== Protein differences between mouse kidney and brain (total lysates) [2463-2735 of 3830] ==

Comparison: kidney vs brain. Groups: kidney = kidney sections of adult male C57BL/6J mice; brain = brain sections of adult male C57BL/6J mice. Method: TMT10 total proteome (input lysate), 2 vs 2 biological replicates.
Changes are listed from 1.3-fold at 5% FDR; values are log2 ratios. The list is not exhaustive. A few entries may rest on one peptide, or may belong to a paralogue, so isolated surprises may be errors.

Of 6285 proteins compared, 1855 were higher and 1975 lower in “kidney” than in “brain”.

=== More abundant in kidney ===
symbol	accession	protein	log2_ratio	consistent_replicates
Heatr5a	Q5PRF0	HEAT repeat-containing protein 5A	+1.0	2/2
Akr1c19	G3X9Y6	Aldo-keto reductase family 1, member C19	+1.0	2/2
Cldn3	Q9Z0G9	Claudin-3	+1.0	2/2
Snw1	A0A0B4J1E2	SNW domain-containing protein 1	+1.0	2/2
Glrx5	Q80Y14	Glutaredoxin-related protein 5, mitochondrial	+1.0	2/2
Thbs1	P35441	Thrombospondin-1	+1.0	2/2
Serbp1	Q9CY58	SERPINE1 mRNA-binding protein 1	+1.0	2/2
Lars2	Q8VDC0	Probable leucine--tRNA ligase, mitochondrial	+1.0	2/2
Mrps22	Q9CXW2	Small ribosomal subunit protein mS22	+1.0	2/2
Rigi	Q6Q899	Antiviral innate immune response receptor RIG-I	+1.0	2/2
Washc3	Q9CR27	WASH complex subunit 3	+1.0	2/2
Timm17b	Q545H3	Mitochondrial import inner membrane translocase subunit Tim17-B	+1.0	2/2
Gpalpp1	Q69ZC8	GPALPP motifs-containing protein 1	+1.0	2/2
Lclat1	B0V2Q7	Lclat1 protein	+1.0	2/2
Gpc4	P51655	Glypican-4	+1.0	2/2
Nkiras2	F6XZA4	NF-kappa-B inhibitor-interacting Ras-like protein 2	+0.9	2/2
Tmed4	Q8R1V4	Transmembrane emp24 domain-containing protein 4	+0.9	2/2
C5	P06684	Complement C5	+0.9	2/2
Nfs1	Q9Z1J3	Cysteine desulfurase	+0.9	2/2
Tacc2	A0A140LIQ6	Transforming acidic coiled-coil-containing protein 2	+0.9	2/2
Anxa5	P48036	Annexin A5	+0.9	2/2
Cdk11b	P24788	Cyclin-dependent kinase 11B	+0.9	2/2
Mrpl28	Q9D1B9	Large ribosomal subunit protein bL28m	+0.9	2/2
Ccs	Q543K2	Copper chaperone for superoxide dismutase	+0.9	2/2
Pnp	P23492	Purine nucleoside phosphorylase	+0.9	2/2
F2	H7BX99	Prothrombin	+0.9	2/2
Naglu	O88325	Alpha-N-acetylglucosaminidase	+0.9	2/2
Unc45a	Q99KD5	Protein unc-45 homolog A	+0.9	2/2
Surf4	Q545Q2	Surfeit gene 4, isoform CRA_a	+0.9	2/2
Deptor	Q570Y9	DEP domain-containing mTOR-interacting protein	+0.9	2/2
Hnrnpf	Q9Z2X1	Heterogeneous nuclear ribonucleoprotein F	+0.9	2/2
Stt3a	P46978	Dolichyl-diphosphooligosaccharide--protein glycosyltransferase subunit STT3A	+0.9	2/2
Dennd4c	A6H8H2	DENN domain-containing protein 4C	+0.9	2/2
Slc9a3r2	A0A0R4IZX2	Na(+)/H(+) exchange regulatory cofactor NHE-RF	+0.9	2/2
Mrps24	Q9CQV5	Small ribosomal subunit protein uS3m	+0.9	2/2
Gnai3	Q9DC51	Guanine nucleotide-binding protein G(i) subunit alpha-3	+0.9	2/2
Rps26	P62855	Small ribosomal subunit protein eS26	+0.9	2/2
Lrpprc	Q6PB66	Leucine-rich PPR motif-containing protein, mitochondrial	+0.9	2/2
Acot9	Q9R0X4	Acyl-coenzyme A thioesterase 9, mitochondrial	+0.9	2/2
Luc7l3	Q5SUF2	Luc7-like protein 3	+0.9	2/2
Sytl4	Q9R0Q1	Synaptotagmin-like protein 4	+0.9	2/2
Igkv6-13	A0A075B5N7	Protein Igkv6-13	+0.9	2/2
Mindy1	Q76LS9	Ubiquitin carboxyl-terminal hydrolase MINDY-1	+0.9	2/2
Qsox1	Q8BND5	Sulfhydryl oxidase 1	+0.9	2/2
Nme3	Q9WV85	Nucleoside diphosphate kinase 3	+0.9	2/2
Noc2l	J3QK52	Nucleolar complex protein 2 homolog	+0.9	2/2
Srsf6	Q3TWW8	Serine/arginine-rich splicing factor 6	+0.9	2/2
Gabpa	Q00422	GA-binding protein alpha chain	+0.9	2/2
Ncln	D3YU17	Nicalin	+0.9	2/2
Sun1	Q9D666	SUN domain-containing protein 1	+0.9	2/2
Nit1	D3YY53	Nitrilase homolog 1	+0.9	2/2
Kiaa2013	Q91X21	Uncharacterized protein KIAA2013	+0.9	2/2
Cr1l	Q64735	Complement component receptor 1-like protein	+0.9	2/2
Ap1m2	A0A0R4IZX6	AP-1 complex subunit mu-2	+0.9	2/2
Cherp	G5E8I8	Calcium homeostasis endoplasmic reticulum protein	+0.9	2/2
Trmt10c	Q3UFY8	tRNA methyltransferase 10 homolog C	+0.9	2/2
Mvp	E9Q3X0	Major vault protein	+0.9	2/2
Cstb	Q62426	Cystatin-B	+0.9	2/2
Cavin1	O54724	Caveolae-associated protein 1	+0.9	2/2
Samhd1	Q60710	Deoxynucleoside triphosphate triphosphohydrolase SAMHD1	+0.9	2/2
Rpl18a	P62717	Large ribosomal subunit protein eL20	+0.9	2/2
Rps6ka3	B1AXN9	Ribosomal protein S6 kinase alpha-3	+0.9	2/2
Rhbdf1	Q6PIX5	Inactive rhomboid protein 1	+0.9	2/2
Crp	P14847	C-reactive protein	+0.9	2/2
Hsd17b13	Q8VCR2	17-beta-hydroxysteroid dehydrogenase 13	+0.9	2/2
Pdf	S4R2K0	Peptide deformylase, mitochondrial	+0.9	2/2
Cyp20a1	Q8BKE6	Cytochrome P450 20A1	+0.9	2/2
Ighg2c	A0A0A6YY53	Protein Ighg2c	+0.9	2/2
Alox5ap	P30355	Arachidonate 5-lipoxygenase-activating protein	+0.9	2/2
Cdk5rap3	Q99LM2	CDK5 regulatory subunit-associated protein 3	+0.9	2/2
Ighg1	A0A075B5P4	Ig gamma-1 chain C region secreted form	+0.9	2/2
Mrpl22	Q8BU88	Large ribosomal subunit protein uL22m	+0.9	2/2
Ubiad1	Q9DC60	UbiA prenyltransferase domain-containing protein 1	+0.9	2/2
Memo1	Q91VH6	Protein MEMO1	+0.9	2/2
Slain2	Q8CI08	SLAIN motif-containing protein 2	+0.9	2/2
Coq5	Q9CXI0	2-methoxy-6-polyprenyl-1,4-benzoquinol methylase, mitochondrial	+0.9	2/2
Psme2	P97372	Proteasome activator complex subunit 2	+0.9	2/2
Naga	Q9QWR8	Alpha-N-acetylgalactosaminidase	+0.9	2/2
Ldlrap1	Q8C142	Low density lipoprotein receptor adapter protein 1	+0.9	2/2
Mta2	Q9R190	Metastasis-associated protein MTA2	+0.9	2/2
Fundc2	Q9D6K8	FUN14 domain-containing protein 2	+0.9	2/2
Eif5a	A0A0A0MQM0	Eukaryotic translation initiation factor 5A	+0.9	2/2
Rsl1d1	Q8BVY0	Ribosomal L1 domain-containing protein 1	+0.9	2/2
Slc25a1	Q8JZU2	Tricarboxylate transport protein, mitochondrial	+0.9	2/2
Mrpl39	Q9JKF7	Large ribosomal subunit protein mL39	+0.9	2/2
Mrps27	Q8BK72	Small ribosomal subunit protein mS27	+0.9	2/2
Galnt2	Q6PB93	Polypeptide N-acetylgalactosaminyltransferase 2	+0.9	2/2
Ighg3	A0A075B5P5	Protein Ighg3	+0.9	2/2
Rbms1	E9PZ21	RNA-binding motif, single-stranded-interacting protein 1	+0.9	2/2
Snx3	D3Z6Z0	Sorting nexin-3	+0.9	2/2
Cog5	Q8C0L8	Conserved oligomeric Golgi complex subunit 5	+0.9	2/2
Fut8	Q9WTS2	Alpha-(1,6)-fucosyltransferase	+0.9	2/2
Mesd	Q9ERE7	LRP chaperone MESD	+0.9	2/2
Wdr43	Q6ZQL4	WD repeat-containing protein 43	+0.9	2/2
Rpl28	P41105	Large ribosomal subunit protein eL28	+0.9	2/2
Actl6a	Q505L1	Actin-like 6A, isoform CRA_a	+0.9	2/2
Ergic3	Q9CQE7	Endoplasmic reticulum-Golgi intermediate compartment protein 3	+0.9	2/2
Wbp11	Q923D5	WW domain-binding protein 11	+0.9	2/2
Adh5	P28474	Alcohol dehydrogenase class-3	+0.9	2/2
Sec24a	A2AA71	Protein transport protein Sec24A	+0.9	2/2
Copb1	Q9JIF7	Coatomer subunit beta	+0.9	2/2
Pmpca	A2AIW9	Mitochondrial-processing peptidase subunit alpha	+0.9	2/2
Lama1	P19137	Laminin subunit alpha-1	+0.9	2/2
Tlr3	Q99MB1	Toll-like receptor 3	+0.9	2/2
Yipf3	Q3UDR8	Protein YIPF3	+0.9	2/2
Dock6	E9QPN7	Dedicator of cytokinesis protein 6	+0.9	2/2
Rps10	P63325	Small ribosomal subunit protein eS10	+0.9	2/2
Hook1	Q8BIL5	Protein Hook homolog 1	+0.9	2/2
Tpcn1	Q9EQJ0	Two pore calcium channel protein 1	+0.9	2/2
Usp3	G3UZF0	Ubiquitin carboxyl-terminal hydrolase 3	+0.9	2/2
Traf6	P70196	TNF receptor-associated factor 6	+0.9	2/2
Rhbdf2	Q80WQ6	Inactive rhomboid protein 2	+0.9	2/2
Tor1aip1	Q921T2	Torsin-1A-interacting protein 1	+0.9	2/2
H2-Q10	P01898	H-2 class I histocompatibility antigen, Q10 alpha chain	+0.9	2/2
Arsb	A0A0R4J138	Arylsulfatase B	+0.9	2/2
Cnbp	A0A0N4SVS6	Cellular nucleic acid-binding protein	+0.9	2/2
Sec63	Q8VHE0	Translocation protein SEC63 homolog	+0.9	2/2
Necap2	Q9D1J1	Adaptin ear-binding coat-associated protein 2	+0.9	2/2
Rps27l	D3YYB0	40S ribosomal protein S27	+0.9	2/2
Vps4b	P46467	Vacuolar protein sorting-associated protein 4B	+0.9	2/2
Stk38	Q91VJ4	Serine/threonine-protein kinase 38	+0.9	2/2
C8b	Q8BH35	Complement component C8 beta chain	+0.9	2/2
Phyhd1	A0A0R4J137	Phytanoyl-CoA dioxygenase domain-containing protein 1	+0.9	2/2
Tmed5	A2RS96	Transmembrane emp24 domain-containing protein 5	+0.9	2/2
Fastkd2	Q922E6	FAST kinase domain-containing protein 2, mitochondrial	+0.9	2/2
Atp7a	A2AG68	Copper-transporting ATPase 1	+0.9	2/2
Atp5pf	P97450	ATP synthase peripheral stalk subunit F6, mitochondrial	+0.9	2/2
Hfe	P70387	Hereditary hemochromatosis protein homolog	+0.9	2/2
Npnt	D3YTX1	Nephronectin	+0.9	2/2
Nelfe	G3UY39	Negative elongation factor E	+0.8	2/2
Selenoo	Q9DBC0	Protein adenylyltransferase SelO, mitochondrial	+0.8	2/2
Nudt2	P56380	Bis(5'-nucleosyl)-tetraphosphatase [asymmetrical]	+0.8	2/2
Dhrs7b	Q99J47	Dehydrogenase/reductase SDR family member 7B	+0.8	2/2
Cyb5r3	Q9DCN2	NADH-cytochrome b5 reductase 3	+0.8	2/2
Cav1	P49817	Caveolin-1	+0.8	2/2
Rps9	D3YWH9	40S ribosomal protein S9	+0.8	2/2
Mtif2	Q91YJ5	Translation initiation factor IF-2, mitochondrial	+0.8	2/2

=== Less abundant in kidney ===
gene	accession	name	log2_ratio	consistent_replicates
Depdc5	E9QAT3	DEP domain-containing protein 5	-1.2	2/2
Prkar1a	Q9DBC7	cAMP-dependent protein kinase type I-alpha regulatory subunit	-1.2	2/2
Relch	E9QM90	Protein 2310035C23Rik	-1.2	2/2
Rheb	Q540E6	GTP-binding protein Rheb	-1.2	2/2
Ankrd13d	Q6PD24	Ankyrin repeat domain-containing protein 13D	-1.2	2/2
Pacs2	E9Q7E9	Phosphofurin acidic cluster sorting protein 2	-1.2	2/2
Islr2	E9Q9N7	Immunoglobulin superfamily-containing leucine-rich repeat protein 2	-1.2	2/2
Shank3	A0A0A0MQD5	SH3 and multiple ankyrin repeat domains protein 3	-1.2	2/2
Bltp1	A2AAE1	Bridge-like lipid transfer protein family member 1	-1.2	2/2
Ptpn11	P35235	Tyrosine-protein phosphatase non-receptor type 11	-1.2	2/2
Pgrmc1	O55022	Membrane-associated progesterone receptor component 1	-1.2	2/2
Frmd4a	H3BIZ7	FERM domain-containing protein 4A	-1.2	2/2
Entpd3	Q8BFW6	Ectonucleoside triphosphate diphosphohydrolase 3	-1.2	2/2
Ppid	Q9CR16	Peptidyl-prolyl cis-trans isomerase D	-1.2	2/2
Wbp2	P97765	WW domain-binding protein 2	-1.2	2/2
Sh3gl1	Q3TRJ7	Endophilin-A2	-1.2	2/2
Sipa1l1	Q8C0T5	Signal-induced proliferation-associated 1-like protein 1	-1.2	2/2
Prps1l3	G3UXL2	Protein Prps1l3	-1.2	2/2
Cyld	Q80TQ2	Ubiquitin carboxyl-terminal hydrolase CYLD	-1.2	2/2
Maob	Q8BW75	Amine oxidase [flavin-containing] B	-1.2	2/2
Ndrg2	Q9QYG0	Protein NDRG2	-1.2	2/2
Cltc	Q5SXR6	Clathrin heavy chain	-1.2	2/2
Sh3kbp1	Q8R550	SH3 domain-containing kinase-binding protein 1	-1.2	2/2
Magi1	E9PZ12	Membrane-associated guanylate kinase, WW and PDZ domain-containing protein 1	-1.2	2/2
Enoph1	Q8BGB7	Enolase-phosphatase E1	-1.2	2/2
C2cd5	A0A0N4SW93	C2 domain-containing protein 5	-1.2	2/2
Acbd6	Q9D061	Acyl-CoA-binding domain-containing protein 6	-1.2	2/2
Abhd10	F6X5P5	Mycophenolic acid acyl-glucuronide esterase, mitochondrial	-1.2	2/2
Dhrs7	Q9CXR1	Dehydrogenase/reductase SDR family member 7	-1.2	2/2
Camk1	Q3UY68	Calcium/calmodulin-dependent protein kinase I	-1.2	2/2
Prkra	Q9WTX2	Interferon-inducible double-stranded RNA-dependent protein kinase activator A	-1.2	2/2
Cand1	Q6ZQ38	Cullin-associated NEDD8-dissociated protein 1	-1.2	2/2
Adrb1	P34971	Beta-1 adrenergic receptor	-1.2	2/2
Map4k2	D3YUH9	Mitogen-activated protein kinase kinase kinase kinase 2	-1.2	2/2
Matr3	Q5BL18	Matrin 3	-1.2	2/2
Slc3a2	P10852	Amino acid transporter heavy chain SLC3A2	-1.2	2/2
Aars1	Q8BGQ7	Alanine--tRNA ligase, cytoplasmic	-1.2	2/2
Plin4	O88492	Perilipin-4	-1.2	2/2
Zyg11b	Q3UFS0	Protein zyg-11 homolog B	-1.2	2/2
Skt	A2AQ25	Sickle tail protein	-1.2	2/2
Sos1	Q62245	Son of sevenless homolog 1	-1.2	2/2
Stub1	Q9WUD1	E3 ubiquitin-protein ligase CHIP	-1.2	2/2
Snx30	Q8CE50	Sorting nexin-30	-1.2	2/2
B4galnt1	Q09200	Beta-1,4 N-acetylgalactosaminyltransferase 1	-1.2	2/2
Txndc9	A0A0A6YVV3	Thioredoxin domain-containing protein 9	-1.2	2/2
Vcam1	P29533	Vascular cell adhesion protein 1	-1.2	2/2
Mink1	G3X9G2	Misshapen-like kinase 1	-1.2	2/2
Prune1	Q8BIW1	Exopolyphosphatase PRUNE1	-1.2	2/2
Dcaf7	P61963	DDB1- and CUL4-associated factor 7	-1.2	2/2
Fn3k	Q9ER35	Fructosamine-3-kinase	-1.2	2/2
Nrp2	O35375	Neuropilin-2	-1.2	2/2
Abl2	B2RQ57	Tyrosine-protein kinase	-1.2	2/2
Ipo5	Q8BKC5	Importin-5	-1.2	2/2
Wdr54	D3Z394	WD repeat-containing protein 54	-1.2	2/2
Ehbp1	Q69ZW3	EH domain-binding protein 1	-1.2	2/2
Rab8b	P61028	Ras-related protein Rab-8B	-1.2	2/2
Wars1	P32921	Tryptophan--tRNA ligase, cytoplasmic	-1.2	2/2
Stip1	Q60864	Stress-induced-phosphoprotein 1	-1.2	2/2
Vamp4	O70480	Vesicle-associated membrane protein 4	-1.2	2/2
Vps50	Q8CI71	Syndetin	-1.2	2/2
Mtr	A6H5Y3	Methionine synthase	-1.2	2/2
Daam1	Q8BPM0	Disheveled-associated activator of morphogenesis 1	-1.2	2/2
Sec14l1	A8Y5H7	SEC14-like protein 1	-1.2	2/2
Cd9	P40240	CD9 antigen	-1.2	2/2
Ppm1a	P49443	Protein phosphatase 1A	-1.2	2/2
Sptb	Q3UGX2	Spectrin beta 1	-1.2	2/2
Mtss1	G3X9H7	Metastasis suppressor 1, isoform CRA_e	-1.2	2/2
Tsc1	Q9EP53	Hamartin	-1.2	2/2
Smarcal1	Q8BJL0	SWI/SNF-related matrix-associated actin-dependent regulator of chromatin subfamily A-like protein 1	-1.1	2/2
Cops4	O88544	COP9 signalosome complex subunit 4	-1.1	2/2
Entpd2	O55026	Ectonucleoside triphosphate diphosphohydrolase 2	-1.1	2/2
Rab10	P61027	Ras-related protein Rab-10	-1.1	2/2
Vma21	Q78T54	Vacuolar ATPase assembly integral membrane protein Vma21	-1.1	2/2
Cda	P56389	Cytidine deaminase	-1.1	2/2
Arl6ip5	Q8R5J9	PRA1 family protein 3	-1.1	2/2
Ube2k	A0A0J9YUI1	Ubiquitin-conjugating enzyme E2 K	-1.1	2/2
Cul3	Q9JLV5	Cullin-3	-1.1	2/2
Mark3	Q03141	MAP/microtubule affinity-regulating kinase 3	-1.1	2/2
Tanc2	A2A690	Protein TANC2	-1.1	2/2
Vps45	P97390	Vacuolar protein sorting-associated protein 45	-1.1	2/2
Tomm40l	Q9CZR3	Mitochondrial import receptor subunit TOM40B	-1.1	2/2
Rbfox2	Q8BP71	RNA binding protein fox-1 homolog 2	-1.1	2/2
Rps6kb1	Q5SWG2	Ribosomal protein S6 kinase beta-1	-1.1	2/2
Ube2n	A2RTT4	Ubiquitin-conjugating enzyme E2 N	-1.1	2/2
Calcoco1	E9Q7U2	Calcium-binding and coiled-coil domain-containing protein 1	-1.1	2/2
Fam171a1	A2ATK9	Family with sequence similarity 171, member A1	-1.1	2/2
Creld1	A8C1T7	Cysteine-rich with EGF-like domain protein 1	-1.1	2/2
Hace1	Q3U0D9	E3 ubiquitin-protein ligase HACE1	-1.1	2/2
Reps1	D3Z2E3	RalBP1-associated Eps domain-containing protein 1	-1.1	2/2
Dock4	P59764	Dedicator of cytokinesis protein 4	-1.1	2/2
Ywhae	P62259	14-3-3 protein epsilon	-1.1	2/2
Stambp	Q9CQ26	STAM-binding protein	-1.1	2/2
Hpcal1	P62748	Hippocalcin-like protein 1	-1.1	2/2
Hras	Q61411	GTPase HRas	-1.1	2/2
Spg20	D3Z3F8	Spartin	-1.1	2/2
Mon1a	A0A0R4J0D5	Vacuolar fusion protein MON1 homolog A	-1.1	2/2
Pcyox1l	Q8C7K6	Prenylcysteine oxidase 1-like	-1.1	2/2
Tp53bp1	P70399	TP53-binding protein 1	-1.1	2/2
Cd82	P40237	CD82 antigen	-1.1	2/2
Amn1	B8JKU8	Protein Amn1	-1.1	2/2
Slc8a1	G3X9J1	Sodium/calcium exchanger 1	-1.1	2/2
Rdh11	Q9QYF1	Retinol dehydrogenase 11	-1.1	2/2
Gfod1	Q3UHD2	Glucose-fructose oxidoreductase domain-containing protein 1	-1.1	2/2
Gpd1l	Q3ULJ0	Glycerol-3-phosphate dehydrogenase 1-like protein	-1.1	2/2
Map1s	Q8C052	Microtubule-associated protein 1S	-1.1	2/2
Ranbp6	A3KMD2	RAN binding protein 6	-1.1	2/2
Dctn2	Q3TPZ5	Dynactin 2	-1.1	2/2
Gnl1	P36916	Guanine nucleotide-binding protein-like 1	-1.1	2/2
Ap3d1	O54774	AP-3 complex subunit delta-1	-1.1	2/2
Tmem63b	D3Z2D8	CSC1-like protein 2	-1.1	2/2
Sec61a2	Q9JLR1	Protein transport protein Sec61 subunit alpha isoform 2	-1.1	2/2
Ptpa	P58389	Serine/threonine-protein phosphatase 2A activator	-1.1	2/2
Pld3	O35405	5'-3' exonuclease PLD3	-1.1	2/2
Pfkfb2	A0A087WRG0	6-phosphofructo-2-kinase/fructose-2,6-bisphosphatase 2	-1.1	2/2
Mtmr9	Q9Z2D0	Myotubularin-related protein 9	-1.1	2/2
Arhgap35	B2RTN5	Glucocorticoid receptor DNA binding factor 1	-1.1	2/2
Gga1	Q8R0H9	ADP-ribosylation factor-binding protein GGA1	-1.1	2/2
Lypla2	Q9WTL7	Acyl-protein thioesterase 2	-1.1	2/2
Akt1s1	E9QKI4	Proline-rich AKT1 substrate 1	-1.1	2/2
Usp14	E9PYI8	Ubiquitin carboxyl-terminal hydrolase 14	-1.1	2/2
Fbxl20	Q9CZV8	F-box/LRR-repeat protein 20	-1.1	2/2
Capza2	P47754	F-actin-capping protein subunit alpha-2	-1.1	2/2
Atg4c	Q811C2	Cysteine protease ATG4C	-1.1	2/2
Pcdhgc3	Q91XX1	Protein Pcdhgc3	-1.1	2/2
Hycc2	Q8C729	Hyccin 2	-1.1	2/2
Castor2	Q8CAB8	Cytosolic arginine sensor for mTORC1 subunit 2	-1.1	2/2
Tia1	D3Z4H6	Nucleolysin TIA-1	-1.1	2/2
P2rx7	F8WI93	P2X purinoceptor	-1.1	2/2
Dctn6	D3Z6H3	Dynactin 6, isoform CRA_b	-1.1	2/2
Rala	P63321	Ras-related protein Ral-A	-1.1	2/2
Rab4b	Q4V9W8	RAB4B, member RAS oncogene family	-1.1	2/2
Me2	Q99KE1	NAD-dependent malic enzyme, mitochondrial	-1.1	2/2
Sugt1	Q9CX34	Protein SGT1 homolog	-1.1	2/2
Cyp4f15	Q8VCA4	Cyp4f15 protein	-1.1	2/2
Them4	Q3UUI3	Acyl-coenzyme A thioesterase THEM4	-1.1	2/2
Uba1	B9EHN0	Ubiquitin-activating enzyme E1, Chr X	-1.1	2/2